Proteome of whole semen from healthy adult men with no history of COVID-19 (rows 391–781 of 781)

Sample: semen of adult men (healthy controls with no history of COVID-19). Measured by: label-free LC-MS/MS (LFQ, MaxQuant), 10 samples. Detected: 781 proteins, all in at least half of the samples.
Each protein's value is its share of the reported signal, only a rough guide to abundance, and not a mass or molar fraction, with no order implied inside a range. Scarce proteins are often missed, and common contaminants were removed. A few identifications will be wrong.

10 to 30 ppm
• ACRV1 – Acrosomal protein SP-10 [P26436]
• ACTC1/ACTA1/ACTG2/… – Actin, alpha cardiac muscle 1 [P68032]
• ACTR1A/ACTR1B – Alpha-centractin [P61163]
• ADAM7 – Disintegrin and metalloproteinase domain-containing protein 7 [Q9H2U9]
• ADGRG1 – Adhesion G-protein coupled receptor G1 [Q9Y653]
• AGA – N(4)-(beta-N-acetylglucosaminyl)-L-asparaginase [P20933]
• AGRP – Agouti-related protein [O00253]
• ALAD – Delta-aminolevulinic acid dehydratase [P13716]
• ALOX15B – Polyunsaturated fatty acid lipoxygenase ALOX15B [O15296]
• ANXA11 – Annexin A11 [P50995]
• ANXA4 – Annexin A4 [P09525]
• APOD – Apolipoprotein D [P05090]
• APRT – Adenine phosphoribosyltransferase [P07741]
• ARF3/ARF1 – ADP-ribosylation factor 3 [P61204]
• ATP5F1B – ATP synthase F(1) complex subunit beta, mitochondrial [P06576]
• B4GAT1 – Beta-1,4-glucuronyltransferase 1 [O43505]
• BCAN – Brevican core protein [Q96GW7]
• BGN – Biglycan [P21810]
• BLVRB – Flavin reductase (NADPH) [P30043]
• BSPH1 – Binder of sperm protein homolog 1 [Q075Z2]
• C11orf54 – Ester hydrolase C11orf54 [Q9H0W9]
• C4B – Complement C4-B [P0C0L5]
• C9 – Complement component C9 [P02748]
• CABYR – Calcium-binding tyrosine phosphorylation-regulated protein [O75952]
• CACNA2D1 – Voltage-dependent calcium channel subunit alpha-2/delta-1 [P54289]
• CAPN1 – Calpain-1 catalytic subunit [P07384]
• CCT3 – T-complex protein 1 subunit gamma [P49368]
• CCT5 – T-complex protein 1 subunit epsilon [P48643]
• CCT7 – T-complex protein 1 subunit eta [Q99832]
• CD44 – CD44 antigen [P16070]
• CD47 – Leukocyte surface antigen CD47 [Q08722]
• CD55 – Complement decay-accelerating factor [P08174]
• CFI – Complement factor I [P05156]
• CHGB – Secretogranin-1 [P05060]
• CHID1 – Chitinase domain-containing protein 1 [Q9BWS9]
• CIB1 – Calcium and integrin-binding protein 1 [Q99828]
• CLTC – Clathrin heavy chain 1 [Q00610]
• CMPK1 – UMP-CMP kinase [P30085]
• COL6A1 – Collagen alpha-1(VI) chain [P12109]
• CORO1B – Coronin-1B [Q9BR76]
• COX5A – Cytochrome c oxidase subunit 5A, mitochondrial [P20674]
• CPAMD8 – C3 and PZP-like alpha-2-macroglobulin domain-containing protein 8 [Q8IZJ3]
• CPD – Carboxypeptidase D [O75976]
• CRYM – Ketimine reductase mu-crystallin [Q14894]
• CST6 – Cystatin-M [Q15828]
• CTSC – Dipeptidyl peptidase 1 [P53634]
• DDAH1 – N(G),N(G)-dimethylarginine dimethylaminohydrolase 1 [O94760]
• DDR1 – Epithelial discoidin domain-containing receptor 1 [Q08345]
• DEFA3/DEFA1 – Neutrophil defensin 3 [P59666]
• DEFB127 – Beta-defensin 127 [Q9H1M4]
• DPCD – Protein DPCD [Q9BVM2]
• DSTN – Destrin [P60981]
• EDIL3 – EGF-like repeat and discoidin I-like domain-containing protein 3 [O43854]
• EFEMP1 – EGF-containing fibulin-like extracellular matrix protein 1 [Q12805]
• EFNA1 – Ephrin-A1 [P20827]
• EIF5A – Eukaryotic translation initiation factor 5A-1 [P63241]
• FUCA2 – Plasma alpha-L-fucosidase [Q9BTY2]
• GALNS – N-acetylgalactosamine-6-sulfatase [P34059]
• GBA1 – Lysosomal acid glucosylceramidase [P04062]
• GNB1 – Guanine nucleotide-binding protein G(I)/G(S)/G(T) subunit beta-1 [P62873]
• GNB2/GNB4 – Guanine nucleotide-binding protein G(I)/G(S)/G(T) subunit beta-2 [P62879]
• GNS – N-acetylglucosamine-6-sulfatase [P15586]
• GPD1L – Glycerol-3-phosphate dehydrogenase 1-like protein [Q8N335]
• GPX4 – Phospholipid hydroperoxide glutathione peroxidase GPX4 [P36969]
• GSS – Glutathione synthetase [P48637]
• GSTM1/GSTM4 – Glutathione S-transferase Mu 1 [P09488]
• GSTT1 – Glutathione S-transferase theta-1 [P30711]
• GUSB – Beta-glucuronidase [P08236]
• HBA1 – Hemoglobin subunit alpha [P69905]
• HDDC2 – 5'-deoxynucleotidase HDDC2 [Q7Z4H3]
• HEBP2 – Heme-binding protein 2 [Q9Y5Z4]
• HGD – Homogentisate 1,2-dioxygenase [Q93099]
• HPRT1 – Hypoxanthine-guanine phosphoribosyltransferase [P00492]
• HSP90AB2P – Putative heat shock protein HSP 90-beta 2 [Q58FF8]
• HSPA1L – Heat shock 70 kDa protein 1-like [P34931]
• IDS – Iduronate 2-sulfatase [P22304]
• IDUA – Alpha-L-iduronidase [P35475]
• IGFBP5 – Insulin-like growth factor-binding protein 5 [P24593]
• IGKV2D-28/IGKV2-28/IGKV2D-40/… – Immunoglobulin kappa variable 2D-28 [P01615]
• IGKV3-20/IGKV3D-20 – Immunoglobulin kappa variable 3-20 [P01619]
• IGLL5/IGLC1 – Immunoglobulin lambda-1 light chain [P0DOX8]
• ITM2B – Integral membrane protein 2B [Q9Y287]
• JCHAIN – Immunoglobulin J chain [P01591]
• KPNB1 – Importin subunit beta-1 [Q14974]
• LEFTY2/LEFTY1 – Left-right determination factor 2 [O00292]
• LRRC37A2/LRRC37A – Leucine-rich repeat-containing protein 37A2 [A6NM11]
• LSR – Lipolysis-stimulated lipoprotein receptor [Q86X29]
• LYPD3 – Ly6/PLAUR domain-containing protein 3 [O95274]
• LYZ – Lysozyme C [P61626]
• MFGE8 – Lactadherin [Q08431]
• MT1M/MT1X/MT1E/… – Metallothionein-1M [Q8N339]
• MYL6 – Myosin light polypeptide 6 [P60660]
• NAGA – Alpha-N-acetylgalactosaminidase [P17050]
• NANS – N-acetylneuraminate-9-phosphate synthase [Q9NR45]
• NAXE – NAD(P)H-hydrate epimerase [Q8NCW5]
• NIBAN1 – Protein Niban 1 [Q9BZQ8]
• NME2/NME2P1 – Nucleoside diphosphate kinase B [P22392]
• NPEPPS – Puromycin-sensitive aminopeptidase [P55786]
• ODF1 – Outer dense fiber protein 1 [Q14990]
• P0DOX7 – Immunoglobulin kappa light chain
• PAFAH1B2 – Platelet-activating factor acetylhydrolase IB subunit alpha2 [P68402]
• PAM – Peptidyl-glycine alpha-amidating monooxygenase [P19021]
• PGAM2 – Phosphoglycerate mutase 2 [P15259]
• PGLS – 6-phosphogluconolactonase [O95336]
• PLBD2 – Putative phospholipase B-like 2 [Q8NHP8]
• PLPP1 – Phospholipid phosphatase 1 [O14494]
• PLS3 – Plastin-3 [P13797]
• PPP1R7 – Protein phosphatase 1 regulatory subunit 7 [Q15435]
• PPP2R1A – Serine/threonine-protein phosphatase 2A 65 kDa regulatory subunit A alpha isoform [P30153]
• PRELP – Prolargin [P51888]
• PRKACA/PRKACB – cAMP-dependent protein kinase catalytic subunit alpha [P17612]
• PRKCSH – Glucosidase 2 subunit beta [P14314]
• PRSS1 – Serine protease 1 [P07477]
• PSMA1 – Proteasome subunit alpha type-1 [P25786]
• PSMA4 – Proteasome subunit alpha type-4 [P25789]
• PSMA5 – Proteasome subunit alpha type-5 [P28066]
• PSMB2 – Proteasome subunit beta type-2 [P49721]
• PSMB4 – Proteasome subunit beta type-4 [P28070]
• PSME1 – Proteasome activator complex subunit 1 [Q06323]
• PSME2 – Proteasome activator complex subunit 2 [Q9UL46]
• PTGR1 – Prostaglandin reductase 1 [Q14914]
• QDPR – Dihydropteridine reductase [P09417]
• QPCT – Glutaminyl-peptide cyclotransferase [Q16769]
• RAB11B – Ras-related protein Rab-11B [Q15907]
• RAB6B/RAB6A/RAB39A – Ras-related protein Rab-6B [Q9NRW1]
• RAB8A/RAB8B – Ras-related protein Rab-8A [P61006]
• RAN – GTP-binding nuclear protein Ran [P62826]
• RAP1B/RAP1A/RAP1BL – Ras-related protein Rap-1b [P61224]
• RPLP1 – Large ribosomal subunit protein P1 [P05386]
• RPLP2 – Large ribosomal subunit protein P2 [P05387]
• SEMA3C – Semaphorin-3C [Q99985]
• SEMA3F – Semaphorin-3F [Q13275]
• SERPINC1 – Antithrombin-III [P01008]
• SEZ6L2 – Seizure 6-like protein 2 [Q6UXD5]
• SLC3A2 – Amino acid transporter heavy chain SLC3A2 [P08195]
• SMPDL3A – Cyclic GMP-AMP phosphodiesterase SMPDL3A [Q92484]
• SPA17 – Sperm surface protein Sp17 [Q15506]
• SPACA1 – Sperm acrosome membrane-associated protein 1 [Q9HBV2]
• SPACA5 – Sperm acrosome-associated protein 5 [Q96QH8]
• SPANXC/SPANXD – Sperm protein associated with the nucleus on the X chromosome C [Q9NY87]
• SPARCL1 – SPARC-like protein 1 [Q14515]
• SPINT3 – Kunitz-type protease inhibitor 3 [P49223]
• SPOCK3 – Testican-3 [Q9BQ16]
• SSBP1 – Single-stranded DNA-binding protein, mitochondrial [Q04837]
• ST13/ST13P4 – Hsc70-interacting protein [P50502]
• ST6GAL1 – Beta-galactoside alpha-2,6-sialyltransferase 1 [P15907]
• SYTL1 – Synaptotagmin-like protein 1 [Q8IYJ3]
• TAGLN2 – Transgelin-2 [P37802]
• TALDO1 – Transaldolase [P37837]
• TCP1 – T-complex protein 1 subunit alpha [P17987]
• THBS1 – Thrombospondin-1 [P07996]
• TKT – Transketolase [P29401]
• TMSB4X – Thymosin beta-4 [P62328]
• TUBA4A – Tubulin alpha-4A chain [P68366]
• TXNDC16 – Thioredoxin domain-containing protein 16 [Q9P2K2]
• UBE2L3 – Ubiquitin-conjugating enzyme E2 L3 [P68036]
• UGDH – UDP-glucose 6-dehydrogenase [O60701]
• WARS1 – Tryptophan--tRNA ligase, cytoplasmic [P23381]
• WDR1 – WD repeat-containing protein 1 [O75083]
• YWHAB – 14-3-3 protein beta/alpha [P31946]

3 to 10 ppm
• ABHD14B – Putative protein-lysine deacylase ABHD14B [Q96IU4]
• ABRACL – Costars family protein ABRACL [Q9P1F3]
• ACO1 – Cytoplasmic aconitate hydratase [P21399]
• ACTR3 – Actin-related protein 3 [P61158]
• ADAM9 – Disintegrin and metalloproteinase domain-containing protein 9 [Q13443]
• AK1 – Adenylate kinase isoenzyme 1 [P00568]
• ALDH1A3 – Retinaldehyde dehydrogenase 3 [P47895]
• APEH – Acylamino-acid-releasing enzyme [P13798]
• APOA1 – Apolipoprotein A-I [P02647]
• APOA2 – Apolipoprotein A-II [P02652]
• ARPC4 – Actin-related protein 2/3 complex subunit 4 [P59998]
• ARRDC1 – Arrestin domain-containing protein 1 [Q8N5I2]
• ART3 – Ecto-ADP-ribosyltransferase 3 [Q13508]
• ATP5F1A – ATP synthase F(1) complex subunit alpha, mitochondrial [P25705]
• BAIAP2 – BAR/IMD domain-containing adapter protein 2 [Q9UQB8]
• BANF1 – Barrier-to-autointegration factor [O75531]
• BCAM – Basal cell adhesion molecule [P50895]
• CADM4 – Cell adhesion molecule 4 [Q8NFZ8]
• CAPZB – F-actin-capping protein subunit beta [P47756]
• CCT6A – T-complex protein 1 subunit zeta [P40227]
• CEL – Bile salt-activated lipase [P19835]
• CMBL – Carboxymethylenebutenolidase homolog [Q96DG6]
• CNTNAP2 – Contactin-associated protein-like 2 [Q9UHC6]
• COMP – Cartilage oligomeric matrix protein [P49747]
• CRYAB – Alpha-crystallin B chain [P02511]
• DCTN2 – Dynactin subunit 2 [Q13561]
• DEFB132 – Beta-defensin 132 [Q7Z7B7]
• DNASE1 – Deoxyribonuclease-1 [P24855]
• DPP3 – Dipeptidyl peptidase 3 [Q9NY33]
• DYNC1H1 – Cytoplasmic dynein 1 heavy chain 1 [Q14204]
• EPHX2 – Bifunctional epoxide hydrolase 2 [P34913]
• ERP44 – Endoplasmic reticulum resident protein 44 [Q9BS26]
• ESD – S-formylglutathione hydrolase [P10768]
• F11R – Junctional adhesion molecule A [Q9Y624]
• FABP5 – Fatty acid-binding protein 5 [Q01469]
• FAH – Fumarylacetoacetase [P16930]
• FGG – Fibrinogen gamma chain [P02679]
• FH – Fumarate hydratase, mitochondrial [P07954]
• FKBP4 – Peptidyl-prolyl cis-trans isomerase FKBP4 [Q02790]
• FTH1 – Ferritin heavy chain [P02794]
• GDI1 – Rab GDP dissociation inhibitor alpha [P31150]
• GLB1L – Beta-galactosidase-1-like protein [Q6UWU2]
• GMPPB – Mannose-1-phosphate guanylyltransferase catalytic subunit beta [Q9Y5P6]
• GMPR – GMP reductase 1 [P36959]
• GNG12 – Guanine nucleotide-binding protein G(I)/G(S)/G(O) subunit gamma-12 [Q9UBI6]
• GPC1 – Glypican-1 [P35052]
• GPX3 – Glutathione peroxidase 3 [P22352]
• GRHPR – Glyoxylate reductase/hydroxypyruvate reductase [Q9UBQ7]
• GXYLT1 – Glucoside xylosyltransferase 1 [Q4G148]
• H2AB2/H2AB1 – Histone H2A-Bbd type 2/3 [P0C5Z0]
• HBB – Hemoglobin subunit beta [P68871]
• HDHD2 – Haloacid dehalogenase-like hydrolase domain-containing protein 2 [Q9H0R4]
• HK1 – Hexokinase-1 [P19367]
• HP – Haptoglobin [P00738]
• HSPA4L – Heat shock 70 kDa protein 4L [O95757]
• IGFBP7 – Insulin-like growth factor-binding protein 7 [Q16270]
• IGKV3-15/IGKV3-7/IGKV3D-7 – Immunoglobulin kappa variable 3-15 [P01624]
• IGKV4-1 – Immunoglobulin kappa variable 4-1 [P06312]
• IL1RL1 – Interleukin-1 receptor-like 1 [Q01638]
• IZUMO4 – Izumo sperm-egg fusion protein 4 [Q1ZYL8]
• KCP – Kielin/chordin-like protein [Q6ZWJ8]
• LAP3 – Cytosol aminopeptidase [P28838]
• LCN2 – Neutrophil gelatinase-associated lipocalin [P80188]
• LDLR – Low-density lipoprotein receptor [P01130]
• LGALS1 – Galectin-1 [P09382]
• LIPI – Lipase member I [Q6XZB0]
• LMAN2 – Vesicular integral-membrane protein VIP36 [Q12907]
• LRRC37B – Leucine-rich repeat-containing protein 37B [Q96QE4]
• LRRC9 – Leucine-rich repeat-containing protein 9 [Q6ZRR7]
• MAN2A1 – Alpha-mannosidase 2 [Q16706]
• MAN2C1 – Alpha-mannosidase 2C1 [Q9NTJ4]
• MCFD2 – Multiple coagulation factor deficiency protein 2 [Q8NI22]
• MFAP4 – Microfibril-associated glycoprotein 4 [P55083]
• MPI – Mannose-6-phosphate isomerase [P34949]
• MTPN – Myotrophin [P58546]
• MUC15 – Mucin-15 [Q8N387]
• NAMPT – Nicotinamide phosphoribosyltransferase [P43490]
• NCSTN – Nicastrin [Q92542]
• NDRG1 – Protein NDRG1 [Q92597]
• NHERF1 – Na(+)/H(+) exchange regulatory cofactor NHE-RF1 [O14745]
• ODF2 – Outer dense fiber protein 2 [Q5BJF6]
• OVCH2 – Ovochymase-2 [Q7RTZ1]
• PAICS – Bifunctional phosphoribosylaminoimidazole carboxylase/phosphoribosylaminoimidazole succinocarboxamide synthetase [P22234]
• PATE2 – Prostate and testis expressed protein 2 [Q6UY27]
• PATE3 – Prostate and testis expressed protein 3 [B3GLJ2]
• PCBP2/PCBP3 – Poly(rC)-binding protein 2 [Q15366]
• PDGFA – Platelet-derived growth factor subunit A [P04085]
• PDIA4 – Protein disulfide-isomerase A4 [P13667]
• PEPD – Xaa-Pro dipeptidase [P12955]
• PFN2 – Profilin-2 [P35080]
• PGM1 – Phosphoglucomutase-1 [P36871]
• PGM3 – Phosphoacetylglucosamine mutase [O95394]
• PHPT1 – 14 kDa phosphohistidine phosphatase [Q9NRX4]
• PLA2G7 – Platelet-activating factor acetylhydrolase [Q13093]
• PLBD1 – Phospholipase B-like 1 [Q6P4A8]
• PLG – Plasminogen [P00747]
• PODXL – Podocalyxin [O00592]
• PPIC – Peptidyl-prolyl cis-trans isomerase C [P45877]
• PPP1CC/PPP1CB/PPP1CA – Serine/threonine-protein phosphatase PP1-gamma catalytic subunit [P36873]
• PRKAR1A – cAMP-dependent protein kinase type I-alpha regulatory subunit [P10644]
• PRSS22 – Brain-specific serine protease 4 [Q9GZN4]
• PSMA3 – Proteasome subunit alpha type-3 [P25788]
• PSMB1 – Proteasome subunit beta type-1 [P20618]
• PSMB3 – Proteasome subunit beta type-3 [P49720]
• PSMB5 – Proteasome subunit beta type-5 [P28074]
• PSMB7 – Proteasome subunit beta type-7 [Q99436]
• PSMC3 – 26S proteasome regulatory subunit 6A [P17980]
• PSMC4 – 26S proteasome regulatory subunit 6B [P43686]
• PSMD2 – 26S proteasome non-ATPase regulatory subunit 2 [Q13200]
• PSME4 – Proteasome activator complex subunit 4 [Q14997]
• PTPA – Serine/threonine-protein phosphatase 2A activator [Q15257]
• PTTG1IP – Pituitary tumor-transforming gene 1 protein-interacting protein [P53801]
• PYGB – Glycogen phosphorylase, brain form [P11216]
• RAB10 – Ras-related protein Rab-10 [P61026]
• RAB5C – Ras-related protein Rab-5C [P51148]
• RNPEP – Aminopeptidase B [Q9H4A4]
• ROPN1 – Ropporin-1A [Q9HAT0]
• ROPN1B – Ropporin-1B [Q9BZX4]
• RPL7A – Large ribosomal subunit protein eL8 [P62424]
• RPS5 – Small ribosomal subunit protein uS7 [P46782]
• RTN4RL1 – Reticulon-4 receptor-like 1 [Q86UN2]
• RUVBL1 – RuvB-like 1 [Q9Y265]
• S100A9 – Protein S100-A9 [P06702]
• SBSPON – Somatomedin-B and thrombospondin type-1 domain-containing protein [Q8IVN8]
• SCUBE2 – Signal peptide, CUB and EGF-like domain-containing protein 2 [Q9NQ36]
• SEC14L2/SEC14L3 – SEC14-like protein 2 [O76054]
• SERPINF1 – Pigment epithelium-derived factor [P36955]
• SGSH – N-sulphoglucosamine sulphohydrolase [P51688]
• SH3BGRL3 – SH3 domain-binding glutamic acid-rich-like protein 3 [Q9H299]
• SLC15A2 – Solute carrier family 15 member 2 [Q16348]
• SLC2A3/SLC2A14 – Solute carrier family 2, facilitated glucose transporter member 3 [P11169]
• SLIT2 – Slit homolog 2 protein [O94813]
• SMOC2 – SPARC-related modular calcium-binding protein 2 [Q9H3U7]
• SPACA9 – Sperm acrosome-associated protein 9 [Q96E40]
• SPR – Sepiapterin reductase [P35270]
• STIP1 – Stress-induced-phosphoprotein 1 [P31948]
• TGFBR3 – Transforming growth factor beta receptor type 3 [Q03167]
• TGOLN2 – Trans-Golgi network integral membrane protein 2 [O43493]
• THBS2 – Thrombospondin-2 [P35442]
• THBS4 – Thrombospondin-4 [P35443]
• THSD4 – Thrombospondin type-1 domain-containing protein 4 [Q6ZMP0]
• TLN1 – Talin-1 [Q9Y490]
• TMBIM1 – Protein lifeguard 3 [Q969X1]
• TPD52 – Tumor protein D52 [P55327]
• TSG101 – Tumor susceptibility gene 101 protein [Q99816]
• TSPAN8 – Tetraspanin-8 [P19075]
• TUBB – Tubulin beta chain [P07437]
• TXNDC17 – Thioredoxin domain-containing protein 17 [Q9BRA2]
• UBE2N – Ubiquitin-conjugating enzyme E2 N [P61088]
• UGGT1 – UDP-glucose:glycoprotein glucosyltransferase 1 [Q9NYU2]
• UGP2 – UTP--glucose-1-phosphate uridylyltransferase [Q16851]
• USP14 – Ubiquitin carboxyl-terminal hydrolase 14 [P54578]
• USP5 – Ubiquitin carboxyl-terminal hydrolase 5 [P45974]
• UXS1 – UDP-glucuronic acid decarboxylase 1 [Q8NBZ7]
• VARS1 – Valine--tRNA ligase [P26640]
• VAT1 – Synaptic vesicle membrane protein VAT-1 homolog [Q99536]
• VDAC3 – Non-selective voltage-gated ion channel VDAC3 [Q9Y277]
• VSTM2L – V-set and transmembrane domain-containing protein 2-like protein [Q96N03]
• VTA1 – Vacuolar protein sorting-associated protein VTA1 homolog [Q9NP79]
• XPNPEP1 – Xaa-Pro aminopeptidase 1 [Q9NQW7]

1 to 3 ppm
• AARS1 – Alanine--tRNA ligase, cytoplasmic [P49588]
• AP1B1/AP2B1 – AP-1 complex subunit beta-1 [Q10567]
• ARF4 – ADP-ribosylation factor 4 [P18085]
• ASS1 – Argininosuccinate synthase [P00966]
• ATP6V1A – V-type proton ATPase catalytic subunit A [P38606]
• BCAS1 – Breast carcinoma-amplified sequence 1 [O75363]
• CAB39 – Calcium-binding protein 39 [Q9Y376]
• CAPG – Macrophage-capping protein [P40121]
• CCT6B – T-complex protein 1 subunit zeta-2 [Q92526]
• COPG1 – Coatomer subunit gamma-1 [Q9Y678]
• COPS3 – COP9 signalosome complex subunit 3 [Q9UNS2]
• CRIM1 – Cysteine-rich motor neuron 1 protein [Q9NZV1]
• DEFB126 – Beta-defensin 126 [Q9BYW3]
• DLST – Dihydrolipoyllysine-residue succinyltransferase component of 2-oxoglutarate dehydrogenase complex, mitochondrial [P36957]
• DNAJA2 – DnaJ homolog subfamily A member 2 [O60884]
• DNAJB1 – DnaJ homolog subfamily B member 1 [P25685]
• DPY30 – Protein dpy-30 homolog [Q9C005]
• EIF4A2 – Eukaryotic initiation factor 4A-II [Q14240]
• ENTPD2 – Ectonucleoside triphosphate diphosphohydrolase 2 [Q9Y5L3]
• ERP29 – Endoplasmic reticulum resident protein 29 [P30040]
• FAM209B – Protein FAM209B [Q5JX69]
• FARSA – Phenylalanine--tRNA ligase alpha subunit [Q9Y285]
• FARSB – Phenylalanine--tRNA ligase beta subunit [Q9NSD9]
• GARS1 – Glycine--tRNA ligase [P41250]
• GNMT – Glycine N-methyltransferase [Q14749]
• HAGH – Hydroxyacylglutathione hydrolase, mitochondrial [Q16775]
• IGFBP3 – Insulin-like growth factor-binding protein 3 [P17936]
• IGHV3-72 – Immunoglobulin heavy variable 3-72 [A0A0B4J1Y9]
• IL4I1 – L-amino-acid oxidase [Q96RQ9]
• KRT19 – Keratin, type I cytoskeletal 19 [P08727]
• LTA4H – Leukotriene A-4 hydrolase [P09960]
• MATN4 – Matrilin-4 [O95460]
• MGAT1 – Alpha-1,3-mannosyl-glycoprotein 2-beta-N-acetylglucosaminyltransferase [P26572]
• MOGS – Mannosyl-oligosaccharide glucosidase [Q13724]
• MPO – Myeloperoxidase [P05164]
• NAP1L4 – Nucleosome assembly protein 1-like 4 [Q99733]
• NEO1 – Neogenin [Q92859]
• OLA1 – Obg-like ATPase 1 [Q9NTK5]
• PAFAH1B3 – Platelet-activating factor acetylhydrolase IB subunit alpha1 [Q15102]
• PDXK – Pyridoxal kinase [O00764]
• PGLYRP2 – N-acetylmuramoyl-L-alanine amidase [Q96PD5]
• PGM2 – Phosphopentomutase [Q96G03]
• PGP – Glycerol-3-phosphate phosphatase [A6NDG6]
• PROS1 – Vitamin K-dependent protein S [P07225]
• PSMC5 – 26S proteasome regulatory subunit 8 [P62195]
• PSMD5 – 26S proteasome non-ATPase regulatory subunit 5 [Q16401]
• QARS1 – Glutamine--tRNA ligase [P47897]
• RPN2 – Dolichyl-diphosphooligosaccharide--protein glycosyltransferase subunit 2 [P04844]
• RUVBL2 – RuvB-like 2 [Q9Y230]
• SCCPDH – Saccharopine dehydrogenase-like oxidoreductase [Q8NBX0]
• SCGB1A1 – Uteroglobin [P11684]
• SRPRA – Signal recognition particle receptor subunit alpha [P08240]
• TGM2 – Protein-glutamine gamma-glutamyltransferase 2 [P21980]
• TOM1 – Target of Myb1 membrane trafficking protein [O60784]
• VAMP8 – Vesicle-associated membrane protein 8 [Q9BV40]
• VASN – Vasorin [Q6EMK4]
• VCL – Vinculin [P18206]

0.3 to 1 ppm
• AMBP – Protein AMBP [P02760]
• CAPNS1 – Calpain small subunit 1 [P04632]
• CREB3L1 – Cyclic AMP-responsive element-binding protein 3-like protein 1 [Q96BA8]
• KPNA4 – Importin subunit alpha-3 [O00629]
• LYPD6B – Ly6/PLAUR domain-containing protein 6B [Q8NI32]
• PSMD13 – 26S proteasome non-ATPase regulatory subunit 13 [Q9UNM6]
• RHOC – Rho-related GTP-binding protein RhoC [P08134]
• SKP1 – S-phase kinase-associated protein 1 [P63208]
• SMCP – Sperm mitochondrial-associated cysteine-rich protein [P49901]
• SYTL4 – Synaptotagmin-like protein 4 [Q96C24]
• TOM1L2 – TOM1-like protein 2 [Q6ZVM7]

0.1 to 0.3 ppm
• ITLN1 – Intelectin-1 [Q8WWA0]
• MYH2 – Myosin-2 [Q9UKX2]
• TSNAX – Translin-associated protein X [Q99598]